**Mus musculus F8 – Coagulation factor VIII**

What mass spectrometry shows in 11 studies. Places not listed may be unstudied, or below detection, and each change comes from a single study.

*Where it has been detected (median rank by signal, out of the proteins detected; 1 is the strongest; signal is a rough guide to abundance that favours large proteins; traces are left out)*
- liver endothelial cells — #1000 of 4100 (1 study)
- liver sinusoidal endothelial cells — #1800 of 6500 (1 study)
- frontal cortex — #1800 of 4200 (1 study)
- blood plasma — #1200 of 1900 (2 studies, 880 to 1500)
- cortical GFP-negative cells — #2600 of 4700 (1 study)
- glomeruli — #5200 of 9700 (1 study)
- colon — #4900 of 8800 (1 study)

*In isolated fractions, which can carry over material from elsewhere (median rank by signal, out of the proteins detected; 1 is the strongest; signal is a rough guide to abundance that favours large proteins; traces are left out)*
- brain endothelial cells, extracellular vesicles — #1500 of 4900 (1 study)

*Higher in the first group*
- liver of mice; high-fat diet vs normal chow diet: 1.7x (n=8)

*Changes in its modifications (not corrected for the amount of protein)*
- Y1311 phosphorylation (Q06194): hippocampus of adult male C57BL/6N mice; pilocarpine-induced status epilepticus vs mock treatment, both 4 h after, diazepam given to both: 1.8x lower (n=4)